nstp-4 UDP-N-acetylglucosamine/UDP-N-acetylgalactosamine transporter nstp-4 in Caenorhabditis elegans [O16658]

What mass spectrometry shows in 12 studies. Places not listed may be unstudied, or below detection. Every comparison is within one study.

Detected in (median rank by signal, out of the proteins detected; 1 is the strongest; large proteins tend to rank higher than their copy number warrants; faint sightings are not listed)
L4 larva | #1200 of 6000 (1 study)
whole body | #1500 of 5200 (5 studies, 510 to 2900)
intestine | #1500 of 2200 (1 study)
young adult | #2400 of 5400 (1 study)
whole organism | #2800 of 5200 (2 studies, 2300 to 3200)
whole animal | #2800 of 5500 (2 studies, 2700 to 3000)

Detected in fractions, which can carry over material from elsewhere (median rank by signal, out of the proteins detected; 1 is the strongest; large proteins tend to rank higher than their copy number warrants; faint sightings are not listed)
L4 larva, mitochondria | #590 of 5900 (1 study)

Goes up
L3 larvae (exiting dauer) vs dauer larvae — whole daf-2(e1370) mutant Caenorhabditis elegans larvae — quantified only in L3 larva (n=3)

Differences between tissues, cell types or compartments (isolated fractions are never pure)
gonad vs intestine, single-worm tissue — Caenorhabditis elegans — quantified only in intestine, 1 worm (n=6)